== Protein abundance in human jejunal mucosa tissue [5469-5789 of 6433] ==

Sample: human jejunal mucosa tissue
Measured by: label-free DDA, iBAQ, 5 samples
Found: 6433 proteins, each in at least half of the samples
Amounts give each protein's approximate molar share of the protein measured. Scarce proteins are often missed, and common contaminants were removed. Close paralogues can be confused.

FPGT [O14772]: 1.6 ppm; ENTR1 [Q96C92]: 1.6 ppm, found in 4 of 5; SH3PXD2B [A1X283]: 1.6 ppm, found in 4 of 5; KCTD5 [Q9NXV2]: 1.6 ppm, found in 3 of 5; HEATR5A [Q86XA9]: 1.6 ppm; PROM2 [Q8N271]: 1.6 ppm, found in 4 of 5; DHX8 [Q14562]: 1.6 ppm; EEF2K [O00418]: 1.6 ppm; KDELR3 [O43731]: 1.6 ppm, found in 3 of 5; GTF3C3 [Q9Y5Q9]: 1.6 ppm; FRK [P42685]: 1.5 ppm, found in 4 of 5; C1orf198 [Q9H425]: 1.5 ppm, found in 3 of 5.
FASTKD1 [Q53R41]: 1.5 ppm, found in 4 of 5; TBCE [Q15813]: 1.5 ppm; MTMR3 [Q13615]: 1.5 ppm, found in 4 of 5; C8B [P07358]: 1.5 ppm, found in 4 of 5; PIGQ [Q9BRB3]: 1.5 ppm, found in 3 of 5; CLK3 [P49761]: 1.5 ppm, found in 4 of 5; GAP43 [P17677]: 1.5 ppm, found in 4 of 5; TMC6 [Q7Z403]: 1.5 ppm, found in 3 of 5; FLYWCH2 [Q96CP2]: 1.5 ppm, found in 4 of 5; REP15 [Q6BDI9]: 1.5 ppm, found in 4 of 5; IKBIP [Q70UQ0]: 1.5 ppm, found in 4 of 5; PCSK1 [P29120]: 1.5 ppm, found in 4 of 5.
PALM [O75781]: 1.5 ppm, found in 3 of 5; MTG1 [Q9BT17]: 1.5 ppm, found in 4 of 5; SEMA4B [Q9NPR2]: 1.5 ppm, found in 4 of 5; ATP2C1 [P98194]: 1.5 ppm; METTL13 [Q8N6R0]: 1.5 ppm, found in 4 of 5; TRAPPC8 [Q9Y2L5]: 1.5 ppm; KDM2A [Q9Y2K7]: 1.5 ppm, found in 4 of 5; Gmeb1 [Q9JL60]: 1.5 ppm, found in 3 of 5; REPS1 [Q96D71]: 1.5 ppm; CFI [P05156]: 1.5 ppm, found in 4 of 5; RSRC2 [Q7L4I2]: 1.5 ppm, found in 3 of 5; TM7SF2 [O76062]: 1.5 ppm, found in 3 of 5.
GRAMD2B [Q96HH9]: 1.5 ppm, found in 4 of 5; ATXN2 [Q99700]: 1.5 ppm; GOLGA5 [Q8TBA6]: 1.5 ppm; MTFMT [Q96DP5]: 1.5 ppm, found in 4 of 5; RRP7A [Q9Y3A4]: 1.5 ppm, found in 3 of 5; AHCTF1 [Q8WYP5]: 1.5 ppm; RBM34 [P42696]: 1.5 ppm, found in 4 of 5; EFNB2 [P52799]: 1.5 ppm, found in 4 of 5; PECAM1 [P16284]: 1.5 ppm, found in 4 of 5; IMPACT [Q9P2X3]: 1.5 ppm, found in 3 of 5; TMEM63B [Q5T3F8]: 1.5 ppm, found in 3 of 5; MSH3 [P20585]: 1.5 ppm, found in 4 of 5.
SURF6 [O75683]: 1.5 ppm, found in 4 of 5; SOAT1 [P35610]: 1.5 ppm, found in 3 of 5; CABIN1 [Q9Y6J0]: 1.5 ppm, found in 4 of 5; CENPB [P07199]: 1.5 ppm, found in 4 of 5; ELOVL5 [Q9NYP7]: 1.5 ppm, found in 3 of 5; PLSCR3 [Q9NRY6]: 1.5 ppm, found in 3 of 5; SPPL2B [Q8TCT7]: 1.5 ppm, found in 3 of 5; TRIM16 [O95361]: 1.5 ppm; VRK3 [Q8IV63]: 1.5 ppm, found in 3 of 5; Abhd17c [Q8VCV1]: 1.5 ppm, found in 3 of 5; PLAT [P00750]: 1.4 ppm, found in 3 of 5; GIMAP8 [Q8ND71]: 1.4 ppm.
ARHGEF37 [A1IGU5]: 1.4 ppm, found in 4 of 5; RPP38 [P78345]: 1.4 ppm, found in 3 of 5; SPEN [Q96T58]: 1.4 ppm, found in 4 of 5; SH3YL1 [Q96HL8]: 1.4 ppm, found in 4 of 5; WDR45 [Q9Y484]: 1.4 ppm, found in 4 of 5; GTF3C4 [Q9UKN8]: 1.4 ppm; DAGLB [Q8NCG7]: 1.4 ppm, found in 3 of 5; VWA5B2 [Q8N398]: 1.4 ppm, found in 3 of 5; PPP1R10 [Q96QC0]: 1.4 ppm; DNAAF10 [Q96MX6]: 1.4 ppm, found in 3 of 5; Tead1/Tead3 [P30051]: 1.4 ppm, found in 4 of 5; CTR9 [Q6PD62]: 1.4 ppm.
SLC25A19 [Q9HC21]: 1.4 ppm; SRD5A3 [Q9H8P0]: 1.4 ppm, found in 3 of 5; UBR5 [O95071]: 1.4 ppm; MAPKBP1 [O60336]: 1.4 ppm; AKAP9 [Q99996]: 1.4 ppm; SENP3 [Q9H4L4]: 1.4 ppm, found in 4 of 5; NUFIP2 [Q7Z417]: 1.4 ppm, found in 4 of 5; BTAF1 [O14981]: 1.4 ppm, found in 4 of 5; NOL10 [Q9BSC4]: 1.4 ppm; DIPK2A [Q8NDZ4]: 1.4 ppm, found in 4 of 5; KIF21A [Q7Z4S6]: 1.4 ppm; ATP9A [O75110]: 1.4 ppm, found in 3 of 5.
MGME1 [Q9BQP7]: 1.4 ppm, found in 4 of 5; AFTPH [Q6ULP2]: 1.4 ppm; WDR7 [Q9Y4E6]: 1.4 ppm, found in 4 of 5; MET [P08581]: 1.4 ppm; ANAPC2 [Q9UJX6]: 1.4 ppm, found in 4 of 5; DDB2 [Q92466]: 1.4 ppm, found in 3 of 5; UBAP2 [Q5T6F2]: 1.4 ppm, found in 4 of 5; UACA [Q9BZF9]: 1.4 ppm; RASAL1 [O95294]: 1.4 ppm, found in 4 of 5; ERCC4 [Q92889]: 1.4 ppm; SSNA1 [O43805]: 1.4 ppm, found in 3 of 5; GOLGA1 [Q92805]: 1.4 ppm.
SLC40A1 [Q9NP59]: 1.4 ppm, found in 4 of 5; POM121C [A8CG34]: 1.4 ppm, found in 3 of 5; PCSK5 [Q92824]: 1.4 ppm, found in 4 of 5; BRD4 [O60885]: 1.4 ppm; ORC4 [O43929]: 1.4 ppm, found in 4 of 5; SNX30 [Q5VWJ9]: 1.4 ppm; ANAPC1 [Q9H1A4]: 1.4 ppm; LIG3 [P49916]: 1.4 ppm; PRKAG2 [Q9UGJ0]: 1.4 ppm; ARHGAP12 [Q8IWW6]: 1.4 ppm; NEDD4 [P46934]: 1.4 ppm; EVPL [Q92817]: 1.4 ppm.
PYROXD1 [Q8WU10]: 1.4 ppm, found in 3 of 5; MAGED2 [Q9UNF1]: 1.4 ppm, found in 4 of 5; UBR2 [Q8IWV8]: 1.4 ppm; AFG2A [Q8NB90]: 1.4 ppm; NSMCE3 [Q96MG7]: 1.4 ppm, found in 3 of 5; MTHFD1L [Q6UB35]: 1.4 ppm, found in 4 of 5; FOXK1 [P85037]: 1.4 ppm, found in 4 of 5; MYO5C [Q9NQX4]: 1.4 ppm; RPP25 [Q9BUL9]: 1.4 ppm, found in 4 of 5; SMARCA2 [P51531]: 1.3 ppm, found in 4 of 5; PAXBP1 [Q9Y5B6]: 1.3 ppm; GTF2E2 [P29084]: 1.3 ppm, found in 3 of 5.
GPC1 [P35052]: 1.3 ppm, found in 4 of 5; APTX [Q7Z2E3]: 1.3 ppm, found in 4 of 5; KIAA1671 [Q9BY89]: 1.3 ppm; GCNT4 [Q9P109]: 1.3 ppm, found in 4 of 5; ETV6 [P41212]: 1.3 ppm, found in 3 of 5; RPUSD3 [Q6P087]: 1.3 ppm, found in 3 of 5; TAF6L [Q9Y6J9]: 1.3 ppm, found in 4 of 5; SARAF [Q96BY9]: 1.3 ppm, found in 3 of 5; GTF3C2 [Q8WUA4]: 1.3 ppm, found in 4 of 5; Tsc22d2 [E9Q7M2]: 1.3 ppm, found in 4 of 5; RPP14 [O95059]: 1.3 ppm; CCDC186 [Q7Z3E2]: 1.3 ppm.
ANKIB1 [Q9P2G1]: 1.3 ppm; NR3C1 [P04150]: 1.3 ppm; ANXA9 [O76027]: 1.3 ppm, found in 3 of 5; CASP4 [P49662]: 1.3 ppm; TSEN34 [Q9BSV6]: 1.3 ppm, found in 4 of 5; DHTKD1 [Q96HY7]: 1.3 ppm, found in 4 of 5; RABEP1 [Q15276]: 1.3 ppm; RASIP1 [Q5U651]: 1.3 ppm, found in 3 of 5; NGLY1 [Q96IV0]: 1.3 ppm; TRAFD1 [O14545]: 1.3 ppm, found in 4 of 5; MYO19 [Q96H55]: 1.3 ppm, found in 4 of 5; SKAP1 [Q86WV1]: 1.3 ppm, found in 3 of 5.
DNM1 [Q05193]: 1.3 ppm, found in 3 of 5; MRS2 [Q9HD23]: 1.3 ppm, found in 4 of 5; ALDH1L1 [O75891]: 1.3 ppm, found in 4 of 5; POLR1B [Q9H9Y6]: 1.3 ppm, found in 4 of 5; Bod1 [Q5SQY2]: 1.3 ppm, found in 3 of 5; GIMAP5 [Q96F15]: 1.3 ppm, found in 3 of 5; CPNE2 [Q96FN4]: 1.3 ppm, found in 4 of 5; PATJ [Q8NI35]: 1.3 ppm; GTPBP6 [O43824]: 1.3 ppm, found in 3 of 5; RBM6 [P78332]: 1.3 ppm, found in 4 of 5; KRI1 [Q8N9T8]: 1.3 ppm; HLCS [P50747]: 1.3 ppm, found in 4 of 5.
VRK1 [Q99986]: 1.3 ppm; INPP5D [Q92835]: 1.3 ppm; GPR39 [O43194]: 1.3 ppm, found in 3 of 5; CCDC28A [Q8IWP9]: 1.3 ppm, found in 3 of 5; ABCG8 [Q9H221]: 1.3 ppm, found in 3 of 5; SHOC2 [Q9UQ13]: 1.3 ppm; INPPL1 [O15357]: 1.2 ppm, found in 3 of 5; ERF [P50548]: 1.2 ppm, found in 3 of 5; HYCC2 [Q8IXS8]: 1.2 ppm, found in 3 of 5; GTF2H2/GTF2H2C [Q13888]: 1.2 ppm, found in 4 of 5; MED14 [O60244]: 1.2 ppm; GGT7 [Q9UJ14]: 1.2 ppm, found in 3 of 5.
POLR3C [Q9BUI4]: 1.2 ppm, found in 4 of 5; STAG1 [Q8WVM7]: 1.2 ppm; GRAMD1B [Q3KR37]: 1.2 ppm, found in 4 of 5; TXLNG [Q9NUQ3]: 1.2 ppm; PDE4DIP [Q5VU43]: 1.2 ppm; MALT1 [Q9UDY8]: 1.2 ppm, found in 4 of 5; SERPINA5 [P05154]: 1.2 ppm, found in 4 of 5; HERC2 [O95714]: 1.2 ppm, found in 4 of 5; TRIT1 [Q9H3H1]: 1.2 ppm, found in 4 of 5; Prkcb [P68404]: 1.2 ppm, found in 4 of 5; AP4S1 [Q9Y587]: 1.2 ppm, found in 3 of 5; HSPA12A [O43301]: 1.2 ppm.
SIGLEC1 [Q9BZZ2]: 1.2 ppm, found in 4 of 5; GCH1 [P30793]: 1.2 ppm, found in 3 of 5; TRIP11 [Q15643]: 1.2 ppm; SYTL1 [Q8IYJ3]: 1.2 ppm, found in 3 of 5; HEATR1 [Q9H583]: 1.2 ppm; GPATCH8 [Q9UKJ3]: 1.2 ppm; OSBPL3 [Q9H4L5]: 1.2 ppm; PDE5A [O76074]: 1.2 ppm; RPF1 [Q9H9Y2]: 1.2 ppm, found in 3 of 5; MKRN2 [Q9H000]: 1.2 ppm, found in 3 of 5; TCP11L1 [Q9NUJ3]: 1.2 ppm, found in 4 of 5; EPB41L4B [Q9H329]: 1.2 ppm.
SUGP1 [Q8IWZ8]: 1.2 ppm, found in 3 of 5; ZFYVE21 [Q9BQ24]: 1.2 ppm, found in 4 of 5; NCOA1 [Q15788]: 1.2 ppm, found in 3 of 5; SNCA [P37840]: 1.2 ppm, found in 4 of 5; UGT1A8/UGT1A9 [Q9HAW9]: 1.2 ppm, found in 4 of 5; IMP4 [Q96G21]: 1.2 ppm, found in 3 of 5; MTERF4 [Q7Z6M4]: 1.2 ppm, found in 4 of 5; INTS3 [Q68E01]: 1.2 ppm; MAU2 [Q9Y6X3]: 1.2 ppm, found in 4 of 5; DCAF13 [Q9NV06]: 1.2 ppm, found in 4 of 5; NRP1 [O14786]: 1.2 ppm, found in 3 of 5; SLC35D1 [Q9NTN3]: 1.2 ppm, found in 4 of 5.
COL5A2 [P05997]: 1.2 ppm, found in 4 of 5; ITM2C [Q9NQX7]: 1.2 ppm, found in 3 of 5; DIDO1 [Q9BTC0]: 1.2 ppm; WDR91 [A4D1P6]: 1.2 ppm, found in 4 of 5; DOK1 [Q99704]: 1.2 ppm, found in 3 of 5; ELMO1 [Q92556]: 1.2 ppm; POP7 [O75817]: 1.2 ppm, found in 4 of 5; ROGDI [Q9GZN7]: 1.2 ppm, found in 3 of 5; Pbx1 [P41778]: 1.2 ppm, found in 3 of 5; NLN [Q9BYT8]: 1.2 ppm; ATP7A [Q04656]: 1.2 ppm; ARMC8 [Q8IUR7]: 1.1 ppm.
MYZAP [P0CAP1]: 1.1 ppm, found in 4 of 5; UBE2Q1 [Q7Z7E8]: 1.1 ppm, found in 4 of 5; RAP1GAP2 [Q684P5]: 1.1 ppm, found in 4 of 5; DEPDC7 [Q96QD5]: 1.1 ppm, found in 4 of 5; TARBP1 [Q13395]: 1.1 ppm, found in 4 of 5; PANK1 [Q8TE04]: 1.1 ppm, found in 3 of 5; KYAT1 [Q16773]: 1.1 ppm, found in 3 of 5; NRBF2 [Q96F24]: 1.1 ppm; PPAN [Q9NQ55]: 1.1 ppm, found in 4 of 5; XRN1 [Q8IZH2]: 1.1 ppm; POLRMT [O00411]: 1.1 ppm; SOWAHC [Q53LP3]: 1.1 ppm, found in 3 of 5.
EHBP1 [Q8NDI1]: 1.1 ppm; SMC4 [Q9NTJ3]: 1.1 ppm, found in 4 of 5; CNNM4 [Q6P4Q7]: 1.1 ppm, found in 4 of 5; GPR107 [Q5VW38]: 1.1 ppm; Rab11a [P62492]: 1.1 ppm, found in 3 of 5; AHR [P35869]: 1.1 ppm; BCR [P11274]: 1.1 ppm, found in 3 of 5; BMP2K [Q9NSY1]: 1.1 ppm, found in 4 of 5; ARID2 [Q68CP9]: 1.1 ppm; B3GNT7 [Q8NFL0]: 1.1 ppm, found in 3 of 5; PALM3 [A6NDB9]: 1.1 ppm; WNK3 [Q9BYP7]: 1.1 ppm.
WLS [Q5T9L3]: 1.1 ppm, found in 3 of 5; ZNF638 [Q14966]: 1.1 ppm; NLE1 [Q9NVX2]: 1.1 ppm, found in 4 of 5; YBEY [P58557]: 1.1 ppm, found in 3 of 5; RPF2 [Q9H7B2]: 1.1 ppm, found in 4 of 5; FASTKD2 [Q9NYY8]: 1.1 ppm; SMG8 [Q8ND04]: 1.1 ppm, found in 4 of 5; BCAR1 [P56945]: 1.1 ppm; IREB2 [P48200]: 1.1 ppm; DDX54 [Q8TDD1]: 1.1 ppm, found in 4 of 5; PUM2 [Q8TB72]: 1.1 ppm, found in 4 of 5; GUF1 [Q8N442]: 1.1 ppm.
ANKLE2 [Q86XL3]: 1.1 ppm, found in 4 of 5; RRP1B [Q14684]: 1.1 ppm, found in 4 of 5; URI1 [O94763]: 1.1 ppm, found in 3 of 5; CDC27 [P30260]: 1.1 ppm, found in 4 of 5; EOGT [Q5NDL2]: 1.1 ppm, found in 4 of 5; TBC1D4 [O60343]: 1.1 ppm, found in 4 of 5; IKBKB [O14920]: 1.1 ppm; MED16 [Q9Y2X0]: 1.1 ppm, found in 3 of 5; MKRN1 [Q9UHC7]: 1.1 ppm, found in 3 of 5; NCDN [Q9UBB6]: 1.1 ppm; VPS8 [Q8N3P4]: 1.1 ppm, found in 4 of 5; TMED8 [Q6PL24]: 1.1 ppm, found in 3 of 5.
RBM33 [Q96EV2]: 1.1 ppm, found in 4 of 5; ITPR2 [Q14571]: 1.1 ppm; THEMIS [Q8N1K5]: 1.1 ppm, found in 4 of 5; ATG2A [Q2TAZ0]: 1.1 ppm, found in 4 of 5; KLF3 [P57682]: 1.1 ppm, found in 3 of 5; MEN1 [O00255]: 1.1 ppm, found in 3 of 5; MRC1 [P22897]: 1.1 ppm; RNASEL [Q05823]: 1.1 ppm; HOOK3 [Q86VS8]: 1.1 ppm; RALBP1 [Q15311]: 1.1 ppm; USP40 [Q9NVE5]: 1 ppm, found in 4 of 5; MLPH [Q9BV36]: 1 ppm, found in 4 of 5.
TP53BP1 [Q12888]: 1 ppm; MANBA [O00462]: 1 ppm, found in 3 of 5; NIPBL [Q6KC79]: 1 ppm; STK3 [Q13188]: 1 ppm, found in 4 of 5; EXD2 [Q9NVH0]: 1 ppm, found in 4 of 5; PHAX [Q9H814]: 1 ppm, found in 3 of 5; SGF29 [Q96ES7]: 1 ppm, found in 4 of 5; PPP2R2D [Q66LE6]: 1 ppm, found in 3 of 5; DCAF1 [Q9Y4B6]: 1 ppm, found in 4 of 5; RASSF2 [P50749]: 1 ppm, found in 3 of 5; MED15 [Q96RN5]: 1 ppm, found in 4 of 5; ASNS [P08243]: 1 ppm, found in 4 of 5.
INTS13 [Q9NVM9]: 1 ppm, found in 3 of 5; EPB42 [P16452]: 1 ppm, found in 4 of 5; TMEM161A [Q9NX61]: 1 ppm, found in 3 of 5; MBOAT1 [Q6ZNC8]: 1 ppm, found in 3 of 5; ITPKC [Q96DU7]: 1 ppm, found in 4 of 5; CKMT2 [P17540]: 1 ppm, found in 4 of 5; CYRIA [Q9H0Q0]: 1 ppm, found in 3 of 5; ICA1 [Q05084]: 1 ppm; RRM2 [P31350]: 1 ppm, found in 3 of 5; ARHGEF6 [Q15052]: 1 ppm, found in 4 of 5; PRPF18 [Q99633]: 1 ppm, found in 3 of 5; P4HA2 [O15460]: 1 ppm, found in 3 of 5.
DICER1 [Q9UPY3]: 1 ppm, found in 4 of 5; SYNRG [Q9UMZ2]: 1 ppm, found in 4 of 5; CDC16 [Q13042]: 1 ppm, found in 4 of 5; GGPS1 [O95749]: 1 ppm, found in 4 of 5; DDX55 [Q8NHQ9]: 1 ppm, found in 4 of 5; TXNDC11 [Q6PKC3]: 1 ppm, found in 4 of 5; EIF2D [P41214]: 1 ppm, found in 4 of 5; CDAN1 [Q8IWY9]: 1 ppm, found in 4 of 5; PHLDB1 [Q86UU1]: 0.99 ppm, found in 4 of 5; SLC4A1AP [Q9BWU0]: 0.99 ppm; RFX1 [P22670]: 0.99 ppm, found in 3 of 5; XPO6 [Q96QU8]: 0.99 ppm, found in 4 of 5.
FGGY [Q96C11]: 0.99 ppm, found in 4 of 5; WAPL [Q7Z5K2]: 0.99 ppm; TENT5A [Q96IP4]: 0.99 ppm; HNF1B [P35680]: 0.98 ppm, found in 4 of 5; SURF2 [Q15527]: 0.98 ppm, found in 3 of 5; RAB29 [O14966]: 0.98 ppm, found in 3 of 5; ANKRD44 [Q8N8A2]: 0.98 ppm, found in 3 of 5; TAF6 [P49848]: 0.98 ppm, found in 4 of 5; PRKG1 [Q13976]: 0.98 ppm, found in 3 of 5.